== Ccdc28b (Coiled-coil domain-containing protein 28B), Mus musculus ==

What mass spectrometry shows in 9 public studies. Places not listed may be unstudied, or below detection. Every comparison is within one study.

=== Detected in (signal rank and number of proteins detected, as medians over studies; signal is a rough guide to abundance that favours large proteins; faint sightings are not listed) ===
spinal cord stem cell cultures  rank 4200 of 7700 (1 study)
hippocampal neurons  rank 4200 of 8000 (1 study)
cerebellum  rank 4300 of 6900 (1 study)
visceral adipose tissue  rank 5500 of 8700 (1 study)
subcutaneous adipose tissue  rank 5800 of 8700 (1 study)

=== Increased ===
activated vs naive [primary B cells from mouse lymph nodes]: quantified only in Activated control (n=3)
anti-IgM + IL-4 (40 h) vs naive [B cells purified from lymph nodes of adult C57BL/6 mice]: quantified only in IgM + IL-4 (n=3)
IL-4 vs untreated [cultured primary mouse mast cells]: 3.2x (n=4)
IgE and IL-4 vs untreated [cultured primary mouse mast cells]: 2.6x (n=4)
IgE and IL-33 vs untreated [cultured primary mouse mast cells]: 2x (n=4)
IL-4 and IL-33 vs untreated [cultured primary mouse mast cells]: 2.3x (n=4)
IgE, IL-4 and IL-33 vs untreated [cultured primary mouse mast cells]: 1.8x (n=4)

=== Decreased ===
adenine-induced chronic kidney disease vs control diet, both vehicle-treated [tibial bone marrow of adult male C57BL/6JCrl mice]: 1.7x (n=5)
24 h 2D culture of primary hepatocytes vs whole liver [primary hepatocytes isolated from liver of adult male C57BL/6NTac mice and 2D-cultured vs liver of adult male C57BL/6NTac mice]: quantified only in Liver (n=8)

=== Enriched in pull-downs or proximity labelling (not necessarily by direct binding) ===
APEX2-CDK3 proximity labeling vs control AAV [biotin-phenol proximity-labeled streptavidin pull-downs from AAV-infected primary mouse cortical neurons]: quantified only in APEX2-CDK3 (n=3)